Title: Solute carrier family 35 member G2 (SLC35G2) in Homo sapiens [Q8TBE7]

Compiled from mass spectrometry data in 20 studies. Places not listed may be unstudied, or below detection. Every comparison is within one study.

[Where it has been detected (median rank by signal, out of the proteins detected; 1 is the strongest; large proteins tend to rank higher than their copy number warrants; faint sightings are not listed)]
Panc-1 cells — rank 3800 of 6600 (2 studies, 2600 to 5000)
HUVEC — rank 4300 of 6500 (1 study)
renal proximal tubular epithelial cells (Homo sapiens with BK polyomavirus) — rank 5200 of 7500 (1 study)
A375 cells — rank 5900 of 9000 (1 study)
Merkel cell carcinoma xenograft tumor (Homo sapiens with Mus musculus) — rank 7200 of 11000 (1 study)

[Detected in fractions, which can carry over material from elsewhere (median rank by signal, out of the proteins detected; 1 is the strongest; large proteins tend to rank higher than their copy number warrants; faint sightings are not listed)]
NB-EBC1 cells, plasma membrane — rank 1200 of 5000 (1 study)

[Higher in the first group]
6 Gy irradiation (48 h) vs untreated, in PBRM1 knockout cells [human 1BR3-hTERT immortalized fibroblasts]: 1.6-fold (n=2)
ITM2B knockdown vs control [migrasomes purified from human 786-O renal carcinoma cells]: 1.6-fold (n=3)
narciclasine (24 h) vs DMSO [human HMC3 microglial cells]: 1.6-fold (n=3)
miR-940 overexpression vs control pre-miR transfection [human HT-1080 fibrosarcoma cells]: 3.1-fold (n=4)
iPSC 201B7 vs parental dermal fibroblasts [human induced pluripotent stem cells 201B7 vs human dermal fibroblasts HDF1388 in culture]: quantified only in iPSC (n=3)
PLXNB2 siRNA knockdown vs control siRNA, both as clusters [human MDA-MB-231 breast cancer cells]: 2.4-fold (n=3)
day 18 vs day 0 of neuronal induction, 2D culture [human ReNcell neural stem cells differentiated into neurons]: 1.6-fold (n=2)
temozolomide for 3 days vs untreated [human U251 glioblastoma cells under continuous temozolomide treatment]: 1.8-fold (n=5)
temozolomide for 6 days vs untreated [human U251 glioblastoma cells under continuous temozolomide treatment]: 2.5-fold (n=5)

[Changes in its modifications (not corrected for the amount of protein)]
S4 phosphorylation (Q8TBE7): cisplatin for 24 h vs untreated, V5-CT45 cells [human OVCAR5 ovarian cancer cells]: quantified only in CT45 untreated (n=4)
S409 phosphorylation (Q8TBE7): 10% serum (10 min) vs untreated [human cardiac myocytes (HCM) in culture]: 2-fold higher (n=4)
S409 phosphorylation (Q8TBE7): MRTX1257 (24 h) vs DMSO [human MIA PaCa-2 pancreatic cancer cells]: 1.7-fold lower (n=4)
S409 phosphorylation (Q8TBE7): USP7 inhibitor (2 h) vs untreated [human retinal pigment epithelial cells]: 1.6-fold lower (n=3)
S409 phosphorylation (Q8TBE7): DYRK1B-SFB overexpression (doxycycline, 36 h) vs DYRK1B control line [human RPE1 epithelial cells]: 1.8-fold lower (n=2)